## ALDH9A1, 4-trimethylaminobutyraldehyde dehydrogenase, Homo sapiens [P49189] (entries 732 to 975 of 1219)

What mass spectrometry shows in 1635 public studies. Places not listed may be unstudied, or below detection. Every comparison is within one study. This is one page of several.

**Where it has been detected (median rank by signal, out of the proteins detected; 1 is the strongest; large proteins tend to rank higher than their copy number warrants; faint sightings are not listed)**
• diffuse intrinsic pontine glioma cells: rank 810 of 2600 (1 study)
• inner annulus fibrosus: rank 500 of 970 (1 study)
• sensorimotor cortex: rank 910 of 3200 (1 study)
• EGI-1 cells: rank 1200 of 5800 (1 study)
• MCF7-TR cells: rank 900 of 3100 (1 study)
• bladder cancer cell lines: rank 1100 of 4900 (1 study)
• NB4 cells: rank 1100 of 4900 (2 studies, 1000 to 1300)
• HBLAK cells: rank 800 of 2400 (1 study)
• LPS141 cells: rank 1300 of 6600 (1 study)
• VM-Cub-1 cells: rank 800 of 2400 (1 study)
• H1299 cells: rank 1400 of 7300 (3 studies, 400 to 1400)
• HMy2.C1R cells: rank 1400 of 7700 (1 study)
• arterial media: rank 420 of 670 (1 study)
• Hs 578T cells: rank 1200 of 5800 (1 study)
• blood neutrophils: rank 970 of 3500 (10 studies, middle half 840 to 1300)
• HL-60 cells: rank 1100 of 4600 (6 studies, 860 to 2300)
• 1BR3-hTERT cells: rank 1400 of 7400 (1 study)
• OMM2.3 cells: rank 950 of 3300 (1 study)
• AC16 cells (Homo sapiens with Severe acute respiratory syndrome coronavirus 2): rank 1100 of 4400 (1 study)
• bone marrow reticulocytes: rank 690 of 1700 (1 study)
• tumor pericytes: rank 1200 of 5600 (1 study)
• OVSAHO cells: rank 1200 of 5000 (1 study)
• NIH:OVCAR-3 cells: rank 1200 of 4900 (1 study)
• AGS cells: rank 1200 of 5300 (3 studies, 1100 to 1300)
• BT12 cells: rank 810 of 2400 (1 study)
• intrahepatic cholangiocarcinoma cell lines: rank 860 of 2700 (1 study)
• coronary artery endothelial cells: rank 1000 of 3900 (4 studies, 1000 to 1300)
• HPAF-II cells: rank 880 of 2700 (3 studies, 630 to 1200)
• SeAx cells: rank 1000 of 3500 (1 study)
• Caki-1 cells: rank 900 of 2800 (2 studies, 870 to 920)
• MEG-01 cells: rank 1500 of 7300 (2 studies, 830 to 2100)
• SK-MEL-239 cells: rank 1200 of 4700 (1 study)
• MDA-MB-435 cells: rank 770 of 2000 (1 study)
• Patu-T cells: rank 900 of 2800 (1 study)
• HGEK-16 gingival keratinocytes (Homo sapiens with Aggregatibacter actinomycetemcomitans): rank 990 of 3300 (1 study)
• HK-2 cells: rank 1200 of 4600 (2 studies, 940 to 1400)
• UT-7 cells: rank 1300 of 5900 (1 study)
• glioblastoma stem cells: rank 930 of 2900 (2 studies, 800 to 1100)
• follicular fluid: rank 540 of 980 (1 study)
• Flp-In T-REx 293 cells: rank 1600 of 8300 (1 study)
• vertebral bone marrow: rank 480 of 760 (1 study)
• HBEC3-KT cells: rank 1200 of 4600 (1 study)
• pancreatic cancer cell lines: rank 1000 of 3500 (1 study)
• Hs 766T cells: rank 860 of 2400 (2 studies, 840 to 870)
• Kasumi-1 cells: rank 1200 of 4500 (3 studies, 650 to 1200)
• endometrial organoids: rank 570 of 1100 (1 study)
• HEL92.1.7 cells: rank 1300 of 5800 (1 study)
• SK-N-BE(2)-C cells: rank 1200 of 4700 (1 study)
• EBC-1 cells: rank 1500 of 7100 (1 study)
• hTERT-BJ-5ta fibroblasts: rank 860 of 2300 (1 study)
• BE(2)-C cells: rank 1300 of 5400 (2 studies, 1200 to 1400)
• dermal lymphatic endothelial cells: rank 1200 of 4600 (1 study)
• ABC-1 cells: rank 1000 of 3300 (1 study)
• hematopoietic stem cells: rank 1100 of 3500 (1 study)
• HGEK-16 gingival keratinocytes (Homo sapiens with Aggregatibacter aphrophilus): rank 1000 of 3300 (1 study)
• ES-2 cells: rank 1300 of 4800 (1 study)
• HFF-1 cells (Homo sapiens with Monkeypox virus): rank 1000 of 3000 (1 study)
• dermal microvascular endothelial cells: rank 1500 of 6700 (2 studies, 940 to 2000)
• SET-2 cells: rank 1400 of 5900 (1 study)
• pelvis bone marrow: rank 1300 of 5500 (1 study)
• platelets: rank 1100 of 3500 (5 studies, 870 to 1800)
• HGEK-16 gingival keratinocytes (Homo sapiens with Aggregatibacter aphrophilus with Aggregatibacter actinomycetemcomitans): rank 1100 of 3300 (1 study)
• SUIT-2 cells: rank 880 of 2300 (2 studies, 870 to 890)
• LN-229 cells: rank 980 of 2900 (1 study)
• BxPC-3 cells: rank 1100 of 3300 (3 studies, 1000 to 1100)
• urothelial tumor cells: rank 1100 of 3700 (1 study)
• appendix: rank 830 of 2000 (1 study)
• A375R cells: rank 1400 of 5600 (1 study)
• MKN cells: rank 870 of 2200 (1 study)
• Capan-2 cells: rank 910 of 2400 (3 studies, 860 to 1400)
• carotid atherosclerotic plaque: rank 1000 of 3000 (2 studies, 840 to 1200)
• type 2 skeletal muscle fibers: rank 820 of 1900 (1 study)
• SK-OV-3 cells: rank 1200 of 4400 (4 studies, 1100 to 1600)
• HCT-15 cells: rank 1400 of 5900 (2 studies, 700 to 2200)
• HPAC cells: rank 920 of 2400 (3 studies, 800 to 960)
• adipose-derived stem cells: rank 1000 of 3100 (1 study)
• H1944 cells: rank 980 of 2700 (1 study)
• SKM-1 cells: rank 1500 of 6000 (1 study)
• HFFF-TERT fibroblasts (Homo sapiens with human cytomegalovirus): rank 1500 of 5800 (1 study)
• HEK293T cells (Homo sapiens with Human immunodeficiency virus 1): rank 580 of 890 (1 study)
• C-28/I2 cells: rank 1200 of 3800 (1 study)
• NCI-H292 cells: rank 870 of 2000 (1 study)
• CuFi-5 cells: rank 1200 of 3700 (1 study)
• stem cell-derived islets: rank 1300 of 4700 (1 study)
• HGEK-16 gingival keratinocytes: rank 1100 of 3100 (1 study)
• ChiPS4 cells: rank 1200 of 3900 (1 study)
• glioblastoma primary cells: rank 1100 of 3200 (1 study)
• mural thrombus: rank 830 of 1700 (1 study)
• SUP-T1 cells: rank 1000 of 2700 (2 studies, 750 to 1300)
• cancer cell lines: rank 1700 of 6900 (2 studies, 1600 to 1800)
• DAOY cells: rank 1500 of 5900 (2 studies, 1300 to 1800)
• A431/CCKBR cells: rank 1200 of 3500 (1 study)
• SUIT-2.028 cells: rank 840 of 1700 (1 study)
• striatum: rank 590 of 840 (1 study)
• 786-O cells: rank 700 of 1200 (2 studies, 130 to 1300)
• OMM2.5 cells: rank 1200 of 3400 (1 study)
• urothelial tumoroids: rank 1300 of 3800 (1 study)
• cortical plate: rank 1000 of 2600 (1 study)
• podocytes: rank 1100 of 2700 (2 studies, 840 to 1300)
• intervertebral disc (Homo sapiens with Mycobacterium tuberculosis): rank 760 of 1400 (1 study)
• triple-negative breast cancer cells: rank 980 of 2300 (1 study)
• frontal lobe: rank 1100 of 3000 (1 study)
• WM-266-4 cells: rank 1100 of 2500 (1 study)
• H4 cells: rank 1500 of 5100 (1 study)
• pluripotent stem cell-derived neurons: rank 1400 of 4100 (1 study)
• NCI-H1650 cells: rank 1200 of 3300 (1 study)
• HPDE cells: rank 1100 of 2500 (1 study)
• amnion: rank 980 of 2100 (1 study)
• naive pluripotent stem cells: rank 1400 of 4300 (1 study)
• hepatic progenitor cells: rank 1300 of 3400 (1 study)
• blood platelets: rank 1200 of 3200 (3 studies, 890 to 1300)
• amniotic fluid cells: rank 1000 of 2200 (2 studies, 910 to 1100)
• SK-N-BE(2) cells (Homo sapiens with Human alphaherpesvirus 3): rank 1600 of 5600 (1 study)
• JJN-3 cells: rank 2000 of 8400 (1 study)
• gingival epithelial cells: rank 740 of 1100 (1 study)
• maternal-fetal contact region: rank 760 of 1200 (1 study)
• HCA2 fibroblasts: rank 970 of 2000 (1 study)
• PANC-1 and stellate cell co-culture: rank 1000 of 2200 (1 study)
• MO3.13 cells: rank 980 of 2000 (3 studies, 720 to 1400)
• BeWo b30 cells: rank 1400 of 4000 (1 study)
• MUTZ-3 cells: rank 1400 of 4200 (1 study)
• HK-2 cells (Homo sapiens with Severe acute respiratory syndrome coronavirus 2): rank 1500 of 4300 (1 study)
• C1R cells: rank 1100 of 2200 (1 study)
• teratoma: rank 1300 of 3400 (1 study)
• SU.86.86 cells: rank 2000 of 7900 (1 study)
• CaOV3 cells: rank 1600 of 5000 (1 study)
• carotid artery: rank 1100 of 2200 (1 study)
• HEL cells: rank 1700 of 5500 (1 study)
• EOL-1 cells: rank 1700 of 5900 (1 study)
• iPSC-derived myoblasts: rank 1700 of 5700 (1 study)
• HepAD38 cells: rank 1500 of 4400 (1 study)
• bronchial epithelial cells (Homo sapiens with Severe acute respiratory syndrome-related coronavirus): rank 1700 of 5400 (1 study)
• intracellular in epithelial cells (Pseudomonas aeruginosa with Homo sapiens): rank 1500 of 4200 (1 study)
• RD cells (Homo sapiens with Enterovirus A71): rank 1200 of 2600 (1 study)
• cortical neurons: rank 1100 of 2200 (1 study)
• Mast97 cells: rank 2200 of 8700 (1 study)
• differentiated SH-SY5Y cells: rank 860 of 1300 (1 study)
• HFE cells: rank 970 of 1700 (1 study)
• IMR-32 cells: rank 1400 of 3200 (1 study)
• VL-17A cells: rank 1900 of 6100 (1 study)
• PLB-985 cells: rank 1900 of 5900 (1 study)
• 3D intestinal model (Homo sapiens with Entamoeba histolytica): rank 860 of 1200 (1 study)
• bronchial epithelial cells (Homo sapiens with Severe acute respiratory syndrome coronavirus 2): rank 1800 of 5400 (1 study)
• SiHa cells: rank 940 of 1400 (1 study)
• KM12 cells: rank 1800 of 5500 (2 studies, 1400 to 2300)
• RCC4 cells: rank 2000 of 6300 (1 study)
• C-33 A cells: rank 930 of 1400 (1 study)
• OCI cells: rank 1400 of 2900 (1 study)
• infected red blood cells (Plasmodium falciparum with Homo sapiens): rank 1100 of 1900 (1 study)
• bile duct: rank 1300 of 2800 (2 studies, 420 to 2300)
• H1975 cells: rank 1400 of 3000 (1 study)
• vertebra bone marrow: rank 1900 of 5400 (1 study)
• OE33 cells: rank 1800 of 4600 (2 studies, 1300 to 2300)
• Huh-7 Lunet cells: rank 1400 of 2700 (1 study)
• H1688 cells: rank 1200 of 2200 (1 study)
• C3A cells: rank 1600 of 3400 (1 study)
• SCC61 cells: rank 1600 of 3300 (1 study)
• ACH-3P cells: rank 1400 of 2600 (1 study)
• hepatocyte-like cells: rank 1600 of 3300 (1 study)
• MDA-MB-436 cells: rank 1100 of 1600 (1 study)
• MAST109 cells: rank 2600 of 8700 (1 study)
• LN-18 cells: rank 1400 of 2300 (1 study)
• Huh7 cells (Homo sapiens with Poliovirus): rank 1200 of 1800 (1 study)
• A549-ACE2 cells (Homo sapiens with Severe acute respiratory syndrome-related coronavirus): rank 2300 of 5700 (1 study)
• low-density neutrophils: rank 1800 of 3200 (1 study)
• JSQ-3 cells: rank 1800 of 3300 (1 study)
• dental plaque (microbial community with Homo sapiens): rank 1600 of 2500 (1 study)
• SQ20B cells: rank 1800 of 3200 (1 study)
• breast cell lines: rank 1600 of 2300 (1 study)
• hESC-derived organoids: rank 2800 of 7200 (1 study)
• KCNR cells: rank 3100 of 8700 (1 study)
• HFF cells infected with parasites (Toxoplasma gondii with Homo sapiens): rank 2200 of 4000 (1 study)
• HEK293T cells (Homo sapiens with Severe acute respiratory syndrome coronavirus 2): rank 2600 of 5200 (1 study)
• HSC-6 cells: rank 2000 of 3200 (1 study)
• NLF cells: rank 2300 of 3600 (1 study)
• SCC-25 cells: rank 2200 of 3300 (1 study)
• TIG-3 cells: rank 3400 of 6700 (1 study)

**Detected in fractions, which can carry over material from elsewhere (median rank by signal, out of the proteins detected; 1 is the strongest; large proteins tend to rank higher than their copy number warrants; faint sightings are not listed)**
• retina, lysis buffer extract: rank 48 of 4400 (1 study)
• breast adipose tissue, extracellular vesicles: rank 44 of 2300 (1 study)
• liver, mitochondria: rank 25 of 480 (1 study)
• retina, RIPA buffer extract: rank 100 of 4600 (1 study)
• hippocampus, lysis buffer extract: rank 100 of 4300 (1 study)
• Brodmann area 39 cortex, sarkosyl-insoluble fraction: rank 66 of 1200 (1 study)
• seminal plasma, extracellular vesicles: rank 120 of 2200 (1 study)
• PC-3 cells, extracellular vesicles: rank 150 of 3600 (1 study)
• hippocampus, RIPA buffer extract: rank 160 of 4200 (1 study)
• MDA-MB-231 cells, exosomes: rank 59 of 530 (1 study)
• angular gyrus, sarkosyl-insoluble fraction: rank 230 of 7500 (1 study)
• white matter, extracellular vesicles: rank 170 of 3500 (1 study)
• LNCaP cells, extracellular vesicles: rank 180 of 3800 (1 study)
• MHCCLM3 cells, extracellular vesicles: rank 130 of 1500 (1 study)
• retinal pigment epithelium, mitochondria-enriched fraction: rank 220 of 4100 (1 study)
• spinal cord, synaptoneurosomes: rank 260 of 5500 (1 study)
• T47D cells, mitochondria: rank 160 of 2100 (1 study)
• angular gyrus, Sarkosyl-soluble fraction: rank 230 of 4000 (1 study)
• brain, total lysate: rank 120 of 1100 (1 study)
• T cells, extracellular vesicles: rank 93 of 560 (1 study)
• IMR-90 cells, insoluble fraction: rank 350 of 7300 (1 study)
• MHCC97L cells, extracellular vesicles: rank 160 of 1500 (1 study)
• retina, extracellular vesicles: rank 150 of 1300 (1 study)
• HCT116 cells, extracellular vesicles: rank 120 of 630 (1 study)
• IMR-90 cells, soluble fraction: rank 400 of 7100 (1 study)
• glomerulus, cellular fraction: rank 230 of 2300 (1 study)
• liver, S9 fraction: rank 150 of 850 (1 study)
• metastatic melanoma tissue, extracellular vesicles: rank 390 of 6000 (1 study)
• fibroblasts, cytosol: rank 400 of 6100 (1 study)
• skin, amyloid fibril extract: rank 240 of 1900 (1 study)
• liver, RIPA-soluble fraction: rank 260 of 2200 (1 study)
• fibroblasts, cytosol (Homo sapiens with Murine respirovirus): rank 420 of 5900 (1 study)
• blood serum, depleted of abundant proteins: rank 190 of 1200 (1 study)
• HepaRG cells, culture medium: rank 140 of 640 (1 study)
• frontal cortex, high-speed pellet: rank 180 of 1100 (1 study)
• NCI-H2081 cells, culture medium: rank 210 of 1400 (1 study)
• lung, soluble fraction: rank 270 of 2300 (1 study)
• Huh7 cells, cytoplasm: rank 430 of 5700 (1 study)
• spinal cord, insoluble fraction: rank 150 of 690 (1 study)
• substantia nigra, synaptosomes: rank 190 of 1100 (1 study)
• kidney organoids, cellular fraction: rank 380 of 4100 (1 study)
• liver, low-speed pellet: rank 360 of 3600 (1 study)
• MIA PaCa-2 cells, soluble fraction: rank 270 of 2000 (1 study)
• skin, cellular extract: rank 240 of 1500 (1 study)
• spinal microtissues, culture medium: rank 180 of 830 (1 study)
• bronchoalveolar lavage fluid, depleted of abundant proteins: rank 260 of 1700 (1 study)
• HEK293F cells, cytoplasm: rank 490 of 5700 (1 study)
• HEK293T cells, mitochondria: rank 340 of 2800 (3 studies, 320 to 550)
• adipocytes, mitochondria: rank 290 of 2000 (1 study)
• MDA-MB-231 cells, cytosol: rank 420 of 4200 (1 study)
• Expi293F cells, extracellular vesicles: rank 350 of 2900 (1 study)
• prefrontal cortex, large extracellular vesicles: rank 210 of 1100 (1 study)
• MDA-MB-231 cells, membranes: rank 440 of 4300 (1 study)
• SH-SY5Y cells, mitochondria: rank 360 of 3000 (1 study)
• cerebral cortex, synaptoneurosomes: rank 490 of 5400 (1 study)
• cerebral organoids, extracellular vesicles: rank 240 of 1300 (1 study)
• HPDE cells, culture medium: rank 310 of 2000 (1 study)
• primary hepatocytes, culture medium: rank 200 of 870 (1 study)
• RKO cells, culture medium: rank 330 of 2200 (1 study)
• iPSC-derived astrocytes, culture medium: rank 400 of 3100 (1 study)
• LAPC-4 cells, extracellular vesicles: rank 540 of 5600 (1 study)
• amniotic epithelial cells, culture medium: rank 220 of 890 (1 study)
• gastric mucus, mucus: rank 220 of 970 (1 study)
• Jurkat cells, extracellular vesicles: rank 420 of 3100 (2 studies, 410 to 420)
• kidney organoids, extracellular matrix: rank 450 of 3500 (1 study)
• LS1034 cells, culture medium: rank 580 of 5700 (1 study)
• KM12L4a cells, culture medium: rank 400 of 2700 (1 study)